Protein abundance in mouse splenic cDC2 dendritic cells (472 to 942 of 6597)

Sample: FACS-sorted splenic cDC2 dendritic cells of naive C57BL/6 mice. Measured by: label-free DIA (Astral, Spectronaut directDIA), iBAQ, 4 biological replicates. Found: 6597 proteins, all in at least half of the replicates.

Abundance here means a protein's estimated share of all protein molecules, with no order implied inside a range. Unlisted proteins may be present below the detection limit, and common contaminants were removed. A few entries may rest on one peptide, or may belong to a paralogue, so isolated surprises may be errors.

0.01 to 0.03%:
symbol,accession
Abhd12,Q99LR1
Abracl,Q4KML4
Acaa1a,Q921H8
Acaa2,Q8BWT1
Acadm,P45952
Acads,Q07417
Acly,Q91V92
Acsf2,Q8VCW8
Acss1,Q99NB1
Actbl2,Q8BFZ3
Actl6a,Q9Z2N8
Actn4,P57780
Actr1a,P61164
Adsl,P54822
Adss2,P46664
Ahsa1,Q8BK64
Aif1,O70200
Aip,O08915
Akr1a1,Q9JII6
Akr7a2,Q8CG76
Aldh9a1,Q9JLJ2
Anxa3,O35639
Anxa4,P97429
Anxa7,Q07076
Ap1b1,O35643
Ap1m1,P35585
Ap2s1,P62743
Apbb1ip,Q8R5A3
Arcn1,Q5XJY5
Arf5,P84084
Arf6,P62331
Arglu1,Q3UL36
Arhgap1,Q5FWK3
Arhgap25,Q8BYW1
Arhgap45,Q3TBD2
Arhgef1,Q61210
Arl6ip5,Q8R5J9
Arl8a,Q8VEH3
Arpc5l,Q9D898
Asah1,Q9WV54
Atf1,P81269
Atg3,Q9CPX6
Atp2a3,Q64518
Atp5pb,Q9CQQ7
Atp5pd,Q9DCX2
Atp6v0d1,P51863
Atp6v1a,P50516
Atp6v1b2,P62814
Atp6v1e1,P50518
Bcap31,Q61335
Bcat2,O35855
Bin1,O08539
Btf3l4,Q9CQH7
Bub3,Q9WVA3
Bzw1,Q9CQC6
C1qbp,O35658
Ca2,P00920
Cab39,Q06138
Cacybp,Q9CXW3
Calu,O35887
Cand1,Q6ZQ38
Capn1,O35350
Casp1,P29452
Casp3,P70677
Cbfb,Q08024
Cbr1,P48758
Cbx1,P83917
Cbx5,Q61686
Cd68,P31996
Cdc37,Q61081
Cdc5l,Q6A068
Cela2a,P05208
Cggbp1,Q8BHG9
Chmp1a,Q921W0
Chmp1b1,Q99LU0
Chmp2a,Q9DB34
Chmp4b,Q9D8B3
Chmp5,Q9D7S9
Clic4,Q9QYB1
Cnbp,P53996
Cnpy2,Q9QXT0
Copa,Q8CIE6
Copb1,Q9JIF7
Copz1,P61924
Coro7,Q9D2V7
Cox4i1,P19783
Cpne1,Q8C166
Cpne3,Q8BT60
Cpsf6,Q6NVF9
Creg1,O88668
Crkl,P47941
Crlf3,Q9Z2L7
Cse1l,Q9ERK4
Csnk2a1,Q60737
Csrp1,P97315
Cybc1,Q3TYS2
Dars1,Q922B2
Dctn2,Q99KJ8
Ddi2,A2ADY9
Ddost,O54734
Ddt,O35215
Ddx1,Q91VR5
Ddx21,Q9JIK5
Ddx39b,Q9Z1N5
Dhfr,P00375
Dhrs1,Q99L04
Dlat,Q8BMF4
Dld,O08749
Dlst,Q9D2G2
Dnaja2,Q9QYJ0
Dnajb11,Q99KV1
Dnm2,P39054
Dnpep,Q9Z2W0
Dock2,Q8C3J5
Dpp3,Q99KK7
Drap1,Q9D6N5
Dync1h1,Q9JHU4
Dync1li1,Q8R1Q8
Ear2,P97425
Echs1,Q8BH95
Edf1,Q9JMG1
Efhd1,Q9D4J1
Eif1,P48024
Eif2s2,Q99L45
Eif3a,P23116
Eif3b,Q8JZQ9
Eif3d,O70194
Eif3e,P60229
Eif3f,Q9DCH4
Eif3g,Q9Z1D1
Eif3h,Q91WK2
Eif3i,Q9QZD9
Eif3j1,Q3UGC7
Eif3l,Q8QZY1
Eif4a1,P60843
Eif4b,Q8BGD9
Eif4e,P63073
Eif4h,Q9WUK2
Eif5,P59325
Eif6,O55135
Elane,Q3UP87
Elmo1,Q8BPU7
Eno3,P21550
Ephx1,Q9D379
Eprs1,Q8CGC7
Epx,P49290
Erp44,Q9D1Q6
Esyt1,Q3U7R1
Ewsr1,Q61545
Ezr,P26040
F13a1,Q8BH61
Farsa,Q8C0C7
Farsb,Q9WUA2
Fen1,P39749
Fis1,Q9CQ92
Fkbp3,Q62446
Fkbp4,P30416
Fmnl1,Q9JL26
Frg1,P97376
Fus,P56959
Fyb1,O35601
G3bp1,P97855
Gabarapl2,P60521
Ganab,Q8BHN3
Gatd3,Q9D172
Get3,O54984
Glrx3,Q9CQM9
Glyr1,Q922P9
Gmfb,Q9CQI3
Gmfg,Q9ERL7
Got1,P05201
Gpd2,Q64521
Gsr,P47791
Gtpbp4,Q99ME9
H2-DMa,P28078
H2bc21,Q64524
Hadh,Q61425
Hars1,Q61035
Hck,P08103
Hdac1,O09106
Hexa,P29416
Hexb,P20060
Hk1,P17710
Hmgcl,P38060
Hmox2,O70252
Hnrnpdl,Q9Z130
Hnrnph2,P70333
Hnrnpul1,Q8VDM6
Hsd17b10,O08756
Hsd17b4,P51660
Idh3a,Q9D6R2
Idh3b,Q91VA7
Idh3g,P70404
Ifi30,Q9ESY9
Ilf2,Q9CXY6
Ilf3,Q9Z1X4
Ilk,O55222
Immt,Q8CAQ8
Impdh2,P24547
Isg15,Q64339
Isoc1,Q91V64
Ist1,Q9CX00
Itgax,Q9QXH4
Ivd,Q9JHI5
Jup,Q02257
Kars1,Q99MN1
Lcp2,Q60787
Limd2,Q8BGB5
Lims1,Q99JW4
Lman2,Q9DBH5
Lsm4,Q9QXA5
Lyn,P25911
M6pr,P24668
Map2k1,P31938
Mapk14,P47811
Mapk3,Q63844
Marcks,P26645
Mat2a,Q3THS6
Matr3,Q8K310
Mcm3,P25206
Mcm5,P49718
Mcm7,Q61881
Me2,Q99KE1
Mecp2,Q9Z2D6
Mesd,Q9ERE7
Mndal,D0QMC3
Mtap,Q9CQ65
Mtch2,Q791V5
Mtdh,Q80WJ7
Mthfd1,Q922D8
Mvp,Q9EQK5
Mybbp1a,Q7TPV4
Myh10,Q61879
Myl6,Q60605
Myo1g,Q5SUA5
Naga,Q9QWR8
Nanp,Q9CPT3
Nans,Q99J77
Nap1l4,Q78ZA7
Napa,Q9DB05
Nars1,Q8BP47
Ncf1,Q09014
Ncf4,P97369
Ndufa10,Q99LC3
Ndufa8,Q9DCJ5
Ndufb10,Q9DCS9
Ndufs1,Q91VD9
Ndufs2,Q91WD5
Ndufs3,Q9DCT2
Nedd8,P29595
Nfkb1,P25799
Nhp2,Q9CRB2
Niban1,Q3UW53
Nmt1,O70310
Nop16,Q9CPT5
Npl,Q9DCJ9
Nsf,P46460
Nt5c,Q9JM14
Nudc,O35685
Numa1,E9Q7G0
Oat,P29758
Ola1,Q9CZ30
Otub1,Q7TQI3
Pabpc1,P29341
Paics,Q9DCL9
Parp1,P11103
Pbdc1,Q9D0B6
Pcnp,Q6P8I4
Pdap1,Q3UHX2
Pdcd4,Q61823
Pdcd6ip,Q9WU78
Pdha1,P35486
Pdhb,Q9D051
Pdia2,D3Z6P0
Pdxk,Q8K183
Pepd,Q11136
Pfdn2,O70591
Phf5a,P83870
Phgdh,Q61753
Pip4k2a,O70172
Plcg2,Q8CIH5
Pld3,O35405
Pnkp,Q9JLV6
Pnlip,Q6P8U6
Ppa1,Q9D819
Ppid,Q9CR16
Ppp1ca,P62137
Ppp1r7,Q3UM45
Ppp2cb,P62715
Ppp3ca,P63328
Ppt1,O88531
Prdx3,P20108
Prdx4,O08807
Prdx5,P99029
Prkacb,P68181
Prkar1a,Q9DBC7
Prkcb,P68404
Prkcd,P28867
Prkcsh,O08795
Prmt1,Q9JIF0
Prpf8,Q99PV0
Psap,Q61207
Psip1,Q99JF8
Psmb4,P99026
Psmb9,P28076
Psmc1,P62192
Psmc2,P46471
Psmc3,O88685
Psmc4,P54775
Psmc6,P62334
Psmd11,Q8BG32
Psmd12,Q9D8W5
Psmd13,Q9WVJ2
Psmd14,O35593
Psmd2,Q8VDM4
Psmd3,P14685
Psmd6,Q99JI4
Psmd7,P26516
Psme3,P61290
Pspc1,Q8R326
Ptpa,P58389
Ptpn1,P35821
Puf60,Q3UEB3
Pura,P42669
Purb,O35295
Pygb,Q8CI94
Q9D937,Q9D937
Qdpr,Q8BVI4
QNG1,G3X8U3
Rab18,P35293
Rab1b,Q9D1G1
Rab21,P35282
Rab2a,P53994
Rab32,Q9CZE3
Rab5c,P35278
Rab6a,P35279
Rab8b,P61028
Rad23b,P54728
Rala,P63321
Rap1b,Q99JI6
Rars1,Q9D0I9
Rbm3,O89086
Rgs10,Q9CQE5
Rhog,P84096
Rnps1,Q99M28
Rpa2,Q62193
Rpia,P47968
Rplp2,P99027
Rpn2,Q9DBG6
Rps29,P62274
Rsl1d1,Q8BVY0
Rsu1,Q01730
Rtcb,Q99LF4
RTRAF,Q9CQE8
Ruvbl1,P60122
Ruvbl2,Q9WTM5
Sae1,Q9R1T2
Sap18,O55128
Sars1,P26638
Sash3,Q8K352
Sbds,P70122
Sdha,Q8K2B3
Sdhb,Q9CQA3
Sec11a,Q9R0P6
Sec11c,Q9D8V7
Sec22b,O08547
Sec61a1,P61620
Sephs1,Q8BH69
Septin1,P42209
Septin2,P42208
Septin7,O55131
Septin9,Q80UG5
Serf2,P84102
Serpinb6,Q60854
Sf1,Q64213
Sf3a1,Q8K4Z5
Sf3a2,Q62203
Sf3a3,Q9D554
Sf3b1,Q99NB9
Sf3b3,Q921M3
Sfxn1,Q99JR1
Sh3bp1,P55194
Skp1,Q9WTX5
Slc25a12,Q8BH59
Slc25a4,P48962
Smap2,Q7TN29
Smarca5,Q91ZW3
Smc1a,Q9CU62
Smc3,Q9CW03
Snd1,Q78PY7
Snrnp200,Q6P4T2
Snrnp40,Q6PE01
Snrpb2,Q9CQI7
Snw1,Q9CSN1
Snx2,Q9CWK8
Snx3,O70492
Snx5,Q9D8U8
Snx6,Q6P8X1
Sod1,P08228
Spcs1,Q9D958
Spcs2,Q9CYN2
Spcs3,Q6ZWQ7
Srm,Q64674
Srp14,P16254
Srsf6,Q3TWW8
Ssbp1,Q9CYR0
Ssr1,Q9CY50
Sting1,Q3TBT3
Stk24,Q99KH8
Stk4,Q9JI11
Strap,Q9Z1Z2
Stx7,O70439
Sucla2,Q9Z2I9
Suclg1,Q9WUM5
Suclg2,Q9Z2I8
Sumo1,P63166
Supt16h,Q920B9
Surf4,Q64310
Syk,P48025
Syncrip,Q7TMK9
Taf15,Q8BQ46
Tap1,P21958
Thumpd1,Q99J36
Tmed2,Q9R0Q3
Tmed5,Q9CXE7
Tmed9,Q99KF1
Tmod3,Q9JHJ0
Tmx3,Q8BXZ1
Tomm20,Q9DCC8
Tomm34,Q9CYG7
Top1,Q04750
Top2b,Q64511
Tpd52l2,Q9CYZ2
Trir,Q9D735
Tsn,Q62348
Tuba4a,P68368
Txndc5,Q91W90
Txnl1,Q8CDN6
U2af1,Q9D883
Uap1l1,Q3TW96
Uba2,Q9Z1F9
Ube2d2,P62838
Ube2i,P63280
Ube2k,P61087
Ube2m,P61082
Ube2n,P61089
Ube2v1,Q9CZY3
Ubtf,P25976
Uchl3,Q9JKB1
Ufm1,P61961
Uggt1,Q6P5E4
Uqcrfs1,Q9CR68
Usp5,P56399
Vapa,Q9WV55
Vat1,Q62465
Vbp1,P61759
Vcl,Q64727
Vdac3,Q60931
Vps29,Q9QZ88
Vps35,Q9EQH3
Vwa5a,Q99KC8
Was,P70315
Wasf2,Q8BH43
Wdfy4,E9Q2M9
Wipf1,Q8K1I7
Xpo1,Q6P5F9
Ybx1,P62960
Ykt6,Q9CQW1
Znf22,Q9ERU3
Znf706,Q9D115
Zyx,Q62523